## Sec62 – Translocation protein SEC62, Mus musculus [Q8BU14] (entries 1 to 175 of 351)

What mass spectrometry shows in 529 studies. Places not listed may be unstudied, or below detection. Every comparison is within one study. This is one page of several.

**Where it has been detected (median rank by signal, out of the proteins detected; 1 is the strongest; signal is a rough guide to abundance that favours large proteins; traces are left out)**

pancreas  no. 590 of 7000 (3 studies, 430 to 1000)
GT1-7 cells  no. 530 of 3700 (1 study)
Paneth cells (Mus musculus with Salmonella enterica)  no. 650 of 4600 (1 study)
spinal cord macrophages  no. 940 of 8400 (1 study)
cortical astrocytes  no. 890 of 6500 (1 study)
Paneth cells  no. 740 of 4600 (1 study)
tenocytes  no. 890 of 6200 (1 study)
colon epithelium (Mus musculus with Citrobacter rodentium)  no. 900 of 6300 (1 study)
tendon  no. 710 of 3600 (1 study)
gastric epithelial cells  no. 820 of 4400 (1 study)
kidney glomerulus  no. 1200 of 8800 (1 study)
KP-1 cells  no. 770 of 3600 (1 study)
bone marrow inflammatory monocytes  no. 1100 of 6700 (1 study)
Neuro-2a cells  no. 1200 of 6900 (3 studies, 820 to 1300)
NSC-34 cells  no. 1100 of 6300 (1 study)
muscle-tendon junction  no. 840 of 3400 (1 study)
cancer-associated fibroblasts  no. 1100 of 5500 (1 study)
J774A.1 cells  no. 1200 of 5900 (1 study)
liver sinusoidal endothelial cells  no. 1200 of 6500 (1 study)
Hoxb8-FL cells  no. 790 of 2600 (1 study)
splenic red pulp macrophages  no. 1300 of 6400 (1 study)
thoracic aorta  no. 1400 of 7900 (1 study)
gonadal white adipocytes  no. 1400 of 7600 (1 study)
stomach  no. 1500 of 8000 (2 studies, 1200 to 1700)
cardiac endothelial cells  no. 790 of 2100 (1 study)
forebrain  no. 1500 of 7600 (1 study)
peritoneal mast cells  no. 1200 of 4700 (1 study)
colon epithelial cells  no. 1300 of 5800 (4 studies, 920 to 1900)
oocytes  no. 1000 of 3700 (3 studies, 1000 to 1900)
intestine  no. 1500 of 7600 (3 studies, 1200 to 1600)
Y1 cells  no. 1000 of 3400 (1 study)
back skin dermis  no. 800 of 1900 (1 study)
KPK cells  no. 1100 of 3700 (1 study)
hepatocytes  no. 1300 of 5300 (4 studies, 1200 to 2200)
intestinal epithelial cells  no. 1600 of 7300 (1 study)
pancreatic cancer cells  no. 1600 of 7100 (1 study)
N9 microglia  no. 1500 of 6300 (1 study)
T cells  no. 1500 of 6100 (3 studies, 1400 to 1600)
MH22a cells  no. 1500 of 6300 (1 study)
RIL-175 cells  no. 840 of 1900 (1 study)
fibroblasts  no. 1500 of 6400 (2 studies, 1500 to 1600)
abscess interface (Mus musculus with Staphylococcus aureus)  no. 900 of 2200 (1 study)
submandibular gland  no. 1200 of 3900 (1 study)
primary neurons  no. 1900 of 9200 (1 study)
embryonic fibroblasts  no. 1600 of 5900 (22 studies, middle half 1100 to 1800)
peritoneal macrophages  no. 1700 of 6800 (1 study)
hepatoma cells  no. 1900 of 8600 (1 study)
microglia  no. 1600 of 6000 (9 studies, middle half 1500 to 3000)
MEF cells  no. 1500 of 5100 (1 study)
hematopoietic progenitor cells  no. 1700 of 6600 (1 study)
reticulocytes  no. 1100 of 2700 (1 study)
liver-recruited macrophages  no. 1400 of 4600 (1 study)
EpH4 cells  no. 880 of 1800 (1 study)
thymus  no. 1800 of 7800 (3 studies, 1600 to 3000)
ear dermis  no. 950 of 2000 (1 study)
pulmonary artery smooth muscle cells  no. 1000 of 2200 (1 study)
embryo head  no. 1900 of 7400 (1 study)
C2C12 cells  no. 1700 of 6100 (2 studies, 1400 to 2000)
subcutaneous adipose tissue  no. 2000 of 8700 (1 study)
pancreatic islets  no. 1600 of 5700 (6 studies, 560 to 4700)
lymph node fibroblastic reticular cells  no. 1200 of 2800 (1 study)
blood myeloid cells  no. 1700 of 6000 (1 study)
visceral adipose tissue  no. 2100 of 8700 (1 study)
mini-oocytes  no. 1700 of 6000 (1 study)
ovary  no. 1900 of 6900 (2 studies, 1700 to 2000)
RAW264.7 cells  no. 1600 of 5300 (3 studies, 1500 to 2100)
Hepa 1-6 cells  no. 1800 of 6100 (2 studies, 970 to 2600)
CD4+ T cells  no. 1900 of 7100 (6 studies, 440 to 3600)
adipose tissue  no. 1900 of 6500 (1 study)
lineage-negative bone marrow cells  no. 1500 of 4000 (1 study)
muscle stem cells  no. 1800 of 5900 (2 studies, 1700 to 1900)
CD8+ T cells  no. 1900 of 6600 (13 studies, middle half 1600 to 2300)
superior mesenteric artery  no. 1200 of 2400 (1 study)
lung fibroblasts  no. 2000 of 7100 (1 study)
MPC3 cells  no. 1200 of 2500 (1 study)
small intestine epithelium  no. 1500 of 4200 (2 studies, 1100 to 2000)
late 2-cell embryo  no. 1700 of 5200 (2 studies, 1600 to 1900)
lymph node T cells  no. 2000 of 7000 (1 study)
podocytes  no. 1800 of 5500 (2 studies, 1500 to 2000)
late 1-cell embryo  no. 1700 of 5200 (2 studies, 1600 to 1900)
cortical thymic epithelial cells  no. 1300 of 2900 (1 study)
kidney  no. 1800 of 5700 (19 studies, middle half 1500 to 2200)
sperm  no. 1600 of 4200 (3 studies, 1100 to 1600)
natural killer cells  no. 1600 of 4600 (2 studies, 1500 to 1700)
cardiac outflow tract  no. 1900 of 6200 (1 study)
dorsal root ganglion  no. 2200 of 7900 (3 studies, 2100 to 2500)
osteoclasts  no. 1400 of 3400 (1 study)
lung tumor-derived cells  no. 1000 of 1800 (1 study)
sublingual gland  no. 1500 of 3900 (1 study)
anterior presomitic mesoderm  no. 2100 of 7500 (1 study)
marginal zone B cells  no. 1700 of 4900 (1 study)
testis  no. 2000 of 6600 (6 studies, 1500 to 4600)
splenic marginal zone B cells  no. 1700 of 4900 (1 study)
diaphragm  no. 1900 of 6100 (1 study)
mast cells  no. 2000 of 6600 (1 study)
cultured microglia  no. 2100 of 7000 (1 study)
Purkinje cells  no. 1300 of 2600 (1 study)
C2C12 myotubes  no. 1500 of 3800 (3 studies, 1300 to 1700)
embryo  no. 1800 of 5400 (2 studies, 1500 to 2100)
cortex  no. 2000 of 6700 (1 study)
bone marrow-derived macrophages  no. 1900 of 6100 (9 studies, middle half 1400 to 2400)
pancreatic epithelial cells  no. 1800 of 5400 (1 study)
bone marrow-derived macrophages (Mus musculus with Mycobacterium avium)  no. 1100 of 2100 (1 study)
posterior presomitic mesoderm  no. 2100 of 7400 (1 study)
peritoneal exudate cells  no. 1700 of 4700 (1 study)
MII oocytes  no. 1800 of 5200 (2 studies, 1800 to 1900)
cortical neurons  no. 1900 of 5800 (6 studies, 1500 to 2400)
neural stem cells  no. 2000 of 6500 (2 studies, 1700 to 2400)
small intestine  no. 2100 of 6900 (1 study)
primary hepatocytes  no. 1800 of 4900 (2 studies, 1400 to 2100)
bone marrow monocytes  no. 1600 of 4100 (1 study)
brain endothelial cells  no. 1700 of 4300 (5 studies, 780 to 2800)
liver  no. 1800 of 5100 (70 studies, middle half 1500 to 2300)
lung  no. 1900 of 5400 (14 studies, middle half 1600 to 2600)
γδT17 cells  no. 2000 of 6100 (1 study)
mIMCD-3 cells  no. 1800 of 5100 (2 studies, 1100 to 2500)
glomerular endothelial cells  no. 1600 of 4000 (1 study)
circle of Willis  no. 1600 of 4000 (1 study)
lung neutrophils  no. 1600 of 3800 (1 study)
blood progenitor cells  no. 2300 of 8300 (1 study)
small cell lung cancer cells  no. 2000 of 5700 (1 study)
somites  no. 2200 of 7500 (1 study)
kidney tubules  no. 2000 of 6100 (2 studies, 1500 to 2600)
bone marrow  no. 2000 of 5700 (2 studies, 1600 to 2400)
corpus callosum  no. 1700 of 4500 (1 study)
mesangial cells  no. 1500 of 3500 (1 study)
colon (Mus musculus with Citrobacter rodentium)  no. 1800 of 4700 (1 study)
calvarial osteoblasts  no. 1800 of 4800 (1 study)
MutuDC cells  no. 2100 of 6400 (1 study)
muscle  no. 1600 of 3500 (1 study)
NIH-3T3 cells  no. 1900 of 4900 (7 studies, 1100 to 2400)
bEnd.3 cells  no. 2000 of 5300 (2 studies, 1900 to 2000)
naive CD8+ T cells  no. 1900 of 4700 (2 studies, 1600 to 2100)
B cells  no. 2100 of 6000 (3 studies, 2100 to 2500)
bone marrow-derived dendritic cells (Mus musculus with Murine coronavirus)  no. 1400 of 2600 (1 study)
macrophages  no. 2000 of 5500 (2 studies, 1100 to 2900)
full-grown oocytes  no. 1800 of 4200 (1 study)
olfactory bulb  no. 2000 of 5200 (2 studies, 1600 to 2400)
colon  no. 2400 of 7500 (5 studies, 1100 to 2500)
skin fibroblasts  no. 2000 of 5400 (1 study)
round spermatids  no. 2200 of 6100 (2 studies, 2000 to 2400)
skeletal muscle  no. 1700 of 3700 (8 studies, middle half 1400 to 2400)
LM3 cells  no. 2100 of 5800 (1 study)
spleen  no. 2200 of 6300 (12 studies, middle half 1600 to 2700)
immortalized bone marrow-derived macrophages  no. 1600 of 3500 (3 studies, 1400 to 1700)
Pfa1 embryonic fibroblasts  no. 1500 of 2800 (1 study)
bone marrow-derived dendritic cells  no. 1500 of 2900 (2 studies, 1400 to 1700)
heart left ventricle  no. 2000 of 5100 (2 studies, 1500 to 2500)
B16-F10 cells  no. 2400 of 7400 (1 study)
preosteoclasts  no. 2100 of 5600 (1 study)
subcutaneous white adipose tissue  no. 2400 of 6900 (2 studies, 1800 to 2900)
cultured hippocampal neurons  no. 1900 of 4400 (1 study)
intestinal crypts  no. 1800 of 3800 (2 studies, 1500 to 2000)
jejunum  no. 2400 of 6700 (2 studies, 2300 to 2400)
Th2 cells  no. 2400 of 7200 (2 studies, 1800 to 3100)
brown adipose tissue  no. 2000 of 4700 (5 studies, 520 to 2700)
retina  no. 2000 of 4800 (9 studies, middle half 1600 to 2400)
nucleus pulposus  no. 1900 of 4300 (1 study)
ventral tegmental area  no. 1700 of 3200 (1 study)
CLU177 cells  no. 1900 of 4100 (1 study)
epididymal white adipose tissue  no. 2300 of 6200 (3 studies, 2100 to 2600)
leukemia stem cells  no. 2300 of 6100 (2 studies, 1900 to 2700)
spermatogonia  no. 2500 of 7300 (1 study)
right atrium  no. 2200 of 5500 (2 studies, 1800 to 2600)
Hoxb8-derived macrophages  no. 2100 of 5100 (2 studies, 2100 to 2200)
thalamus  no. 2800 of 8800 (1 study)
CT26 cells  no. 1400 of 2100 (1 study)
liver endothelial cells  no. 2000 of 4100 (1 study)
BMA3.1A7 cells  no. 2300 of 5500 (1 study)
prostate  no. 1700 of 3100 (2 studies, 1600 to 1800)
cerebellum  no. 2400 of 6000 (7 studies, 1800 to 3700)
striatum  no. 2600 of 7200 (4 studies, 1700 to 3100)
embryonic stem cells  no. 2200 of 5200 (20 studies, middle half 1800 to 3100)
AML12 cells  no. 2400 of 5800 (2 studies, 1700 to 3100)
naive CD4+ T cells  no. 1900 of 3800 (2 studies)